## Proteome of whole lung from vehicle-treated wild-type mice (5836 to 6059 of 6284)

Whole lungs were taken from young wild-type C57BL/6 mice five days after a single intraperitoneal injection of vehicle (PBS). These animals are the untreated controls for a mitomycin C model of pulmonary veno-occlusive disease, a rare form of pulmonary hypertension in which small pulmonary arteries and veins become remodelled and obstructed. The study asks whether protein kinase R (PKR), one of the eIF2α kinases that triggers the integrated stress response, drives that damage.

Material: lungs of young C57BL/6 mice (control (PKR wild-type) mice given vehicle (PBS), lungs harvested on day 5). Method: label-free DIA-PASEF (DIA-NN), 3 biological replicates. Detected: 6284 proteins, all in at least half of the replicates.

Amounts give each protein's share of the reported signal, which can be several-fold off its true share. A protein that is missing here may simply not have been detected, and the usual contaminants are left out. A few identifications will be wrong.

5836. ADP-ribosylation factor 3 (Arf3/Arf1): 9.9 ppm
5837. Mitochondrial inner membrane m-AAA protease component paraplegin (Spg7): 9.9 ppm
5838. E3 ubiquitin-protein ligase RNF123 (Rnf123): 9.9 ppm
5839. MORF4 family-associated protein 1 (Mrfap1): 9.9 ppm, detected in 2 of 3
5840. CTD nuclear envelope phosphatase 1 (Ctdnep1): 9.9 ppm
5841. Protein TASOR (Tasor): 9.9 ppm
5842. Girdin (Ccdc88a): 9.9 ppm
5843. Cilia- and flagella- associated protein 210 (Cfap210): 9.9 ppm
5844. Bifunctional heparan sulfate N-deacetylase/N-sulfotransferase 1 (Ndst1): 9.8 ppm
5845. Zinc finger RNA-binding protein (Zfr): 9.8 ppm
5846. F-box only protein 38 (Fbxo38): 9.8 ppm
5847. GPI ethanolamine phosphate transferase 1 (Pign): 9.8 ppm
5848. Caspase recruitment domain-containing protein 9 (Card9): 9.8 ppm
5849. Mitochondrial 10-formyltetrahydrofolate dehydrogenase (Aldh1l2): 9.8 ppm
5850. Interferon-gamma-inducible GTPase 10 (Gm12250): 9.8 ppm
5851. SH3-containing GRB2-like protein 3-interacting protein 1 (Sgip1): 9.8 ppm
5852. Asparaginyl-tRNA synthetase (Nars2): 9.8 ppm
5853. CD82 antigen (Cd82): 9.8 ppm
5854. Synapse defective 1, Rho GTPase, homolog 2 (C. elegans) (Syde2): 9.8 ppm
5855. Mitochondrial inner membrane protein OXA1L (Oxa1l): 9.8 ppm
5856. Protein-L-histidine N-pros-methyltransferase (Mettl9): 9.8 ppm, detected in 2 of 3
5857. Cilia- and flagella-associated protein 91 (Cfap91): 9.8 ppm
5858. Serine/threonine-protein phosphatase 1 regulatory subunit 10 (Ppp1r10): 9.7 ppm
5859. Diacylglycerol lipase-beta (Daglb): 9.7 ppm
5860. Peroxisomal biogenesis factor 39 (Pex39): 9.7 ppm, detected in 2 of 3
5861. 1-phosphatidylinositol 4,5-bisphosphate phosphodiesterase delta-3 (Plcd3): 9.7 ppm
5862. NF-kappa-B inhibitor beta (Nfkbib): 9.7 ppm
5863. Anthrax toxin receptor 1 (Antxr1): 9.7 ppm
5864. PCI domain-containing protein 2 (Pcid2): 9.7 ppm
5865. Sorting nexin-8 (Snx8): 9.7 ppm
5866. 2-hydroxyacyl-CoA lyase 2 (Ilvbl): 9.7 ppm
5867. Ubiquitin domain-containing protein UBFD1 (Ubfd1): 9.6 ppm
5868. Doublecortin domain-containing protein 2 (Dcdc2): 9.6 ppm
5869. Adipocyte-related X-chromosome expressed sequence 1 (Arxes1/Arxes2): 9.6 ppm
5870. Pleckstrin homology domain-containing family D member 1 (Plekhd1): 9.6 ppm
5871. Inositol monophosphatase 2 (Impa2): 9.6 ppm
5872. Chromatin-remodeling ATPase INO80 (Ino80): 9.6 ppm
5873. Protein sel-1 homolog 1 (Sel1l): 9.6 ppm
5874. Soluble calcium-activated nucleotidase 1 (Cant1): 9.6 ppm
5875. Neogenin (Neo1): 9.6 ppm
5876. DnaJ homolog subfamily B member 9 (Dnajb9): 9.6 ppm
5877. E3 ubiquitin-protein ligase UBR2 (Ubr2): 9.6 ppm
5878. Peroxisomal biogenesis factor 3 (Pex3): 9.6 ppm
5879. KICSTOR complex protein kaptin (Kptn): 9.6 ppm
5880. GATOR2 complex protein WDR59 (Wdr59): 9.5 ppm
5881. Cysteine dioxygenase type 1 (Cdo1): 9.5 ppm
5882. Tyrosine-protein kinase JAK3 (Jak3): 9.5 ppm
5883. Progesterone immunomodulatory binding factor 1 (Pibf1): 9.5 ppm
5884. Histone lysine demethylase PHF8 (Phf8): 9.5 ppm, detected in 2 of 3
5885. CCAAT/enhancer-binding protein zeta (Cebpz): 9.5 ppm, detected in 2 of 3
5886. Protein phosphatase 1L (Ppm1l): 9.5 ppm
5887. Partitioning defective 6 homolog gamma (Pard6g): 9.5 ppm
5888. Tyrosine-protein kinase Fer (Fer): 9.5 ppm
5889. Programmed cell death protein 7 (Pdcd7): 9.5 ppm
5890. Galactosylgalactosylxylosylprotein 3-beta-glucuronosyltransferase 3 (B3gat3): 9.4 ppm, detected in 2 of 3
5891. Inhibitor of nuclear factor kappa-B kinase subunit alpha (Chuk): 9.4 ppm
5892. F-box and leucine-rich repeat protein 18 (Fbxl18): 9.4 ppm, detected in 2 of 3
5893. Smad nuclear-interacting protein 1 (Snip1): 9.4 ppm
5894. Polyamine-transporting ATPase 13A3 (Atp13a3): 9.4 ppm
5895. Processing of 1, ribonuclease P/MRP family, (S. cerevisiae) (Pop1): 9.4 ppm
5896. Intermembrane lipid transfer protein VPS13B (Vps13b): 9.4 ppm
5897. Pleckstrin homology domain-containing family M member 2 (Plekhm2): 9.4 ppm
5898. MICOS complex subunit Mic25 (Chchd6): 9.4 ppm
5899. Cyclin-dependent kinase 17 (Cdk17): 9.4 ppm
5900. FSD1-like protein (Fsd1l): 9.3 ppm
5901. Insulin receptor (Insr): 9.3 ppm
5902. Mitochondrial adenyl nucleotide antiporter SLC25A23 (Slc25a23): 9.3 ppm
5903. Guanine nucleotide-binding protein subunit alpha-14 (Gna14): 9.3 ppm
5904. Transcriptional adapter 1 (Tada1): 9.3 ppm, detected in 2 of 3
5905. Transmembrane protein 176B (Tmem176b): 9.3 ppm
5906. Adhesion G protein-coupled receptor L4 (Adgrl4): 9.3 ppm
5907. E3 ubiquitin-protein ligase UHRF2 (Uhrf2): 9.3 ppm
5908. Zinc finger protein 511 (Znf511): 9.3 ppm
5909. AP-5 complex subunit beta-1 (Ap5b1): 9.3 ppm
5910. Disks large homolog 5 (Dlg5): 9.3 ppm
5911. ATP-binding cassette sub-family A member 9 (Abca9): 9.3 ppm
5912. Glucoside xylosyltransferase 1 (Gxylt1): 9.3 ppm
5913. Endophilin-A1 (Sh3gl2): 9.3 ppm, detected in 2 of 3
5914. Vesicle-associated membrane protein 4 (Vamp4): 9.3 ppm
5915. Family with sequence similarity 81, member B (Fam81b): 9.2 ppm
5916. Protein lin-9 homolog (Lin9): 9.2 ppm
5917. Small ribosomal subunit protein uS7m (Mrps7): 9.2 ppm
5918. Mediator of RNA polymerase II transcription subunit 14 (Med14): 9.2 ppm
5919. Rab11 family-interacting protein 2 (Rab11fip2): 9.2 ppm
5920. Plexin domain-containing protein 1 (Plxdc1): 9.2 ppm
5921. Collagen alpha-1(VII) chain (Col7a1): 9.2 ppm
5922. UBX domain-containing protein 11 (Ubxn11): 9.2 ppm, detected in 2 of 3
5923. 3-ketodihydrosphingosine reductase (Kdsr): 9.2 ppm
5924. FRAS1-related extracellular matrix protein 2 (Frem2): 9.2 ppm, detected in 2 of 3
5925. Structural maintenance of chromosomes protein 2 (Smc2): 9.1 ppm
5926. E3 ubiquitin-protein ligase SHPRH (Shprh): 9.1 ppm
5927. F-box DNA helicase 1 (Fbh1): 9.1 ppm, detected in 2 of 3
5928. DNA-directed RNA polymerase II subunit RPB11 (Polr2j): 9.1 ppm
5929. C2 domain-containing protein 5 (C2cd5): 9.1 ppm
5930. A kinase (PRKA) anchor protein 11 (Akap11): 9 ppm
5931. Chromatin modification-related protein MEAF6 (Meaf6): 9 ppm
5932. HAUS augmin-like complex subunit 5 (Haus5): 9 ppm
5933. Autophagy-related protein 2 homolog A (Atg2a): 9 ppm
5934. Inter-alpha-trypsin inhibitor heavy chain H5 (Itih5): 9 ppm, detected in 2 of 3
5935. Protein-lysine 6-oxidase (Lox): 9 ppm
5936. Protein phosphatase Slingshot homolog 1 (Ssh1): 9 ppm
5937. Non-structural maintenance of chromosomes element 4 (Nsmce4a): 9 ppm
5938. U3 small nucleolar RNA-associated protein 18 homolog (Utp18): 9 ppm
5939. E3 ubiquitin-protein ligase TRIM32 (Trim32): 9 ppm
5940. Neurogenic locus notch homolog protein 4 (Notch4): 9 ppm, detected in 2 of 3
5941. PHD finger protein 10 (Phf10): 9 ppm
5942. Guanine nucleotide exchange protein SMCR8 (Smcr8): 9 ppm
5943. Roundabout homolog 1 (Robo1): 8.9 ppm
5944. Glutamyl-tRNA(Gln) amidotransferase subunit A, mitochondrial (Qrsl1): 8.9 ppm
5945. Protein MAK16 homolog (Mak16): 8.9 ppm
5946. Nuclear receptor coactivator 3 (Ncoa3): 8.9 ppm
5947. Alpha-mannosidase 2x (Man2a2): 8.9 ppm
5948. MICOS complex subunit MIC13 (Micos13): 8.9 ppm
5949. Vacuolar protein sorting-associated protein 41 homolog (Vps41): 8.8 ppm
5950. Vacuolar fusion protein MON1 homolog A (Mon1a): 8.8 ppm
5951. Protein RRP5 homolog (Pdcd11): 8.8 ppm
5952. Macrophage galactose N-acetyl-galactosamine specific lectin 2 (Mgl2): 8.8 ppm
5953. WW domain-containing adapter protein with coiled-coil (Wac): 8.8 ppm
5954. Dolichyl-phosphate beta-glucosyltransferase (Alg5): 8.8 ppm
5955. TOX high mobility group box family member 4 (Tox4): 8.8 ppm
5956. MICAL-like protein 2 (Micall2): 8.8 ppm
5957. 2-oxoisovalerate dehydrogenase subunit beta, mitochondrial (Bckdhb): 8.8 ppm, detected in 2 of 3
5958. Transcription termination factor 2, mitochondrial (Mterf2): 8.8 ppm
5959. Calcium uptake protein 2, mitochondrial (Micu2): 8.8 ppm
5960. Probable ubiquitin carboxyl-terminal hydrolase MINDY-4 (Mindy4): 8.8 ppm
5961. Outer dynein arm-docking complex subunit 1 (Odad1): 8.8 ppm, detected in 2 of 3
5962. Short transient receptor potential channel 6 (Trpc6): 8.7 ppm
5963. Apoptosis regulator BAX (Bax): 8.7 ppm, detected in 2 of 3
5964. Syntaxin-18 (Stx18): 8.7 ppm
5965. Neuromodulin (Gap43): 8.7 ppm
5966. Cyclin-H (Ccnh): 8.7 ppm, detected in 2 of 3
5967. Gamma-parvin (Parvg): 8.7 ppm
5968. N(6)-adenosine-methyltransferase catalytic subunit METTL3 (Mettl3): 8.7 ppm
5969. Cytoplasmic polyadenylation element-binding protein 4 (Cpeb4): 8.7 ppm, detected in 2 of 3
5970. Trans-Golgi network integral membrane protein 1 (Tgoln1): 8.7 ppm
5971. Translation factor Guf1, mitochondrial (Guf1): 8.6 ppm
5972. Proline-rich protein 12 (Prr12): 8.6 ppm
5973. Guanine nucleotide-binding protein-like 3 (Gnl3): 8.6 ppm
5974. BET1-like protein (Bet1l): 8.6 ppm
5975. Synaptotagmin-like protein 2 (Sytl2): 8.6 ppm
5976. Dipeptidase 2 (Dpep2): 8.6 ppm
5977. Protein FAM110A (Fam110a): 8.6 ppm
5978. Type II inositol 3,4-bisphosphate 4-phosphatase (Inpp4b): 8.6 ppm
5979. Protein-lysine N-trimethyltransferase SMYD5 (Smyd5): 8.6 ppm
5980. E3 ubiquitin-protein ligase Praja-1 (Pja1): 8.6 ppm
5981. Parkin coregulated gene protein homolog (Pacrg): 8.6 ppm
5982. Glypican-1 (Gpc1): 8.6 ppm
5983. Probable ATP-dependent RNA helicase DHX40 (Dhx40): 8.6 ppm
5984. 18S rRNA (guanine-N(7))-methyltransferase (Bud23): 8.5 ppm
5985. Cullin-associated NEDD8-dissociated protein 2 (Cand2): 8.5 ppm
5986. Papillary Renal Cell carcinoma (Translocation-associated) (Prcc): 8.5 ppm
5987. Putative pre-mRNA-splicing factor ATP-dependent RNA helicase DHX32 (Dhx32): 8.5 ppm
5988. Armadillo repeat-containing protein 5 (Armc5): 8.5 ppm
5989. Microtubule-associated serine/threonine-protein kinase 3 (Mast3): 8.5 ppm
5990. Pseudouridylate synthase PUS7L (Pus7l): 8.5 ppm, detected in 2 of 3
5991. Suppressor of fused homolog (Sufu): 8.5 ppm
5992. Cytochrome c oxidase subunit 6A2, mitochondrial (Cox6a2): 8.4 ppm
5993. Prolyl 3-hydroxylase OGFOD1 (Ogfod1): 8.4 ppm
5994. Transportin-2 (Tnpo2): 8.4 ppm
5995. Proline rich basic protein 1 (Prob1): 8.4 ppm
5996. Protein arginine N-methyltransferase 9 (Prmt9): 8.3 ppm
5997. 5-taurinomethyluridine-[tRNA] synthase subunit GTPB3, mitochondrial (Gtpbp3): 8.3 ppm, detected in 2 of 3
5998. Ubiquitin carboxyl-terminal hydrolase 3 (Usp3): 8.3 ppm
5999. Small nuclear ribonucleoprotein E (Snrpe): 8.2 ppm
6000. C-type lectin domain family 2 member D (Clec2d): 8.2 ppm
6001. Nesprin-3 (Syne3): 8.2 ppm, detected in 2 of 3
6002. Neurogenic locus notch homolog protein 2 (Notch2): 8.2 ppm
6003. RNA 3'-terminal phosphate cyclase-like protein (Rcl1): 8.2 ppm
6004. YEATS domain-containing protein 2 (Yeats2): 8.2 ppm
6005. Volume-regulated anion channel subunit LRRC8D (Lrrc8d): 8.2 ppm
6006. Microtubule organization protein AKNA (Akna): 8.2 ppm
6007. DENN/MADD domain containing 4A (Dennd4a): 8.2 ppm
6008. Heparan sulfate 2-O-sulfotransferase 1 (Hs2st1): 8.1 ppm, detected in 2 of 3
6009. KAT8 regulatory NSL complex subunit 1 (Kansl1): 8.1 ppm, detected in 2 of 3
6010. Immunoglobulin heavy variable 6-3 (Ighv6-3): 8.1 ppm
6011. Plasma alpha-L-fucosidase (Fuca2): 8.1 ppm
6012. Peptide chain release factor 1-like, mitochondrial (Mtrf1l): 8.1 ppm
6013. Anthrax toxin receptor 2 (Antxr2): 8.1 ppm
6014. Syndecan-2 (Sdc2): 8.1 ppm
6015. Arf-GAP with Rho-GAP domain, ANK repeat and PH domain-containing protein 2 (Arap2): 8.1 ppm, detected in 2 of 3
6016. Cytoplasmic 60S subunit biogenesis factor ZNF622 (Znf622): 8.1 ppm
6017. General transcription factor IIH subunit 1 (Gtf2h1): 8 ppm
6018. Myotubularin-related protein 10 (Mtmr10): 8 ppm
6019. Nucleolar protein 16 (Nop16): 8 ppm
6020. GATOR1 complex protein DEPDC5 (Depdc5): 8 ppm
6021. Protein phosphatase 1 regulatory inhibitor subunit 16B (Ppp1r16b): 8 ppm, detected in 2 of 3
6022. SH3 and multiple ankyrin repeat domains protein 2 (Shank2): 8 ppm
6023. T-complex protein 11-like protein 1 (Tcp11l1): 8 ppm
6024. Ubiquitin carboxyl-terminal hydrolase 32 (Usp32): 8 ppm, detected in 2 of 3
6025. DNA ligase 1 (Lig1): 8 ppm
6026. Transcription factor Sp3 (Sp3): 7.9 ppm
6027. Exostosin-1 (Ext1): 7.9 ppm, detected in 2 of 3
6028. Dual adapter for phosphotyrosine and 3-phosphotyrosine and 3-phosphoinositide (Dapp1): 7.9 ppm
6029. FHF complex subunit HOOK-interacting protein 1A (Fhip1a): 7.9 ppm
6030. Eukaryotic translation initiation factor 4E type 3 (Eif4e3): 7.9 ppm
6031. Glia-derived nexin (Serpine2): 7.8 ppm
6032. Dynein regulatory complex protein 1 (Drc1): 7.8 ppm
6033. Zinc finger protein 281 (Znf281): 7.8 ppm
6034. Mediator of DNA damage checkpoint protein 1 (Mdc1): 7.8 ppm
6035. MAGE family member D2 (Maged2): 7.8 ppm
6036. Rab effector MyRIP (Myrip): 7.8 ppm
6037. Regulator of G-protein signaling 18 (Rgs18): 7.8 ppm
6038. Probable proline--tRNA ligase, mitochondrial (Pars2): 7.8 ppm
6039. CD180 antigen (Cd180): 7.8 ppm
6040. Methionine aminopeptidase 1 (Metap1): 7.7 ppm
6041. Ubiquitin-conjugating enzyme E2 variant 3 (Uevld): 7.7 ppm, detected in 2 of 3
6042. Nucleolar pre-ribosomal-associated protein 1 (Urb1): 7.7 ppm
6043. Peroxisomal targeting signal 2 receptor (Pex7): 7.7 ppm
6044. FERM domain-containing protein 6 (Frmd6): 7.7 ppm, detected in 2 of 3
6045. Forkhead box protein J3 (Foxj3): 7.7 ppm
6046. Baculoviral IAP repeat-containing protein 1b (Naip2): 7.7 ppm
6047. E3 ubiquitin-protein ligase Praja-2 (Pja2): 7.7 ppm
6048. Iron-responsive element-binding protein 2 (Ireb2): 7.6 ppm
6049. Mitochondrial glutathione transporter SLC25A40 (Slc25a40): 7.6 ppm
6050. Ryanodine receptor 2 (Ryr2): 7.6 ppm
6051. Methylated-DNA--protein-cysteine methyltransferase (Mgmt): 7.6 ppm
6052. Josephin-2 (Josd2): 7.6 ppm, detected in 2 of 3
6053. Small nuclear ribonucleoprotein F (Snrpf): 7.6 ppm, detected in 2 of 3
6054. Lysine-specific demethylase 5C (Kdm5c): 7.6 ppm, detected in 2 of 3
6055. Hexokinase HKDC1 (Hkdc1): 7.6 ppm, detected in 2 of 3
6056. Guanine nucleotide exchange factor VAV3 (Vav3): 7.5 ppm, detected in 2 of 3
6057. Kazrin (Kazn): 7.5 ppm
6058. Ubiquitin carboxyl-terminal hydrolase CYLD (Cyld): 7.5 ppm
6059. Cysteine and histidine-rich domain-containing protein 1 (Chordc1): 7.5 ppm